**CL 18:2_18:2_16:1_22:6**

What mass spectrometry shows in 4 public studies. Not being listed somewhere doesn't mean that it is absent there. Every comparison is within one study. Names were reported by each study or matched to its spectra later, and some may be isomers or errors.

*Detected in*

  cerebrum (Mus musculus) — 2 studies
  A549 cells (Homo sapiens) — 1 study
  LS174T cells (Homo sapiens) — 1 study
  kidney (Mus musculus) — 1 study
  liver (Mus musculus) — 1 study